Title: Escherichia coli yciI (Protein YciI)

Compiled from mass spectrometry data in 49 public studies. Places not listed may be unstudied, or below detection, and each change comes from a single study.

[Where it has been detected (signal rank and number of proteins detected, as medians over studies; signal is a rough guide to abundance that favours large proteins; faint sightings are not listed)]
cultured cells (Escherichia coli with Escherichia phage hildybeyeler) | #470 of 2400 (1 study)
biofilm | #550 of 2400 (1 study)
cultured cells | #790 of 1700 (44 studies, middle half 610 to 940)
cultured cells (Escherichia coli with Eggerthella lenta) | #830 of 1300 (1 study)
cultured cells (Escherichia coli with Escherichia virus T7) | #1600 of 2700 (1 study)
SNU-C5 cells (Homo sapiens with Escherichia coli) | #6000 of 9100 (1 study)

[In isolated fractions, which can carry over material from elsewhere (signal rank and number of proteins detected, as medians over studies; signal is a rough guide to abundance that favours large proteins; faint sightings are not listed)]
cultured cells, extracellular vesicles | #150 of 750 (1 study)
cultured cells, soluble fraction | #420 of 2100 (1 study)
cultured cells, insoluble fraction | #460 of 2100 (1 study)

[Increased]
stationary phase (22 h) vs exponential phase (3 h), in Escherichia coli BLR(DE3) cells grown in Luria Bertani broth: 6.4x (n=5)
EPEC-0 infection (2 h) vs uninfected, in human SNU-C5 colorectal cancer cells: 7.9x (n=2)
EPEC-1 infection (2 h) vs uninfected, in human SNU-C5 colorectal cancer cells: 38x (n=2)
EPEC-2 infection (2 h) vs uninfected, in human SNU-C5 colorectal cancer cells: 32x (n=2)
EPEC-1 TirAA infection (2 h) vs uninfected, in human SNU-C5 colorectal cancer cells: 47x (n=2)

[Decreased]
aerobic vs anaerobic growth, wild type, in Escherichia coli K-12 MG1655 cells grown in MOPS glucose minimal medium: 1.8x (n=3)
90 min outgrowth vs stationary phase (0 min), in Escherichia coli K-12 cells growing in LB: 13x (n=2)
nitroxoline-resistant mutant M10 vs wild type, in Escherichia coli ATCC 25922 grown to early stationary phase in Mueller-Hinton broth: 1.7x (n=4)
corramycin (0.125x MIC) vs DMSO, in Escherichia coli ATCC 25922 cells grown in LB to early stationary phase: 1.8x (n=4)
glucose plus casamino acids vs glucose only, wild type, in Escherichia coli BW25113 cells grown in M9 minimal medium: quantified only in WT glucose (n=3)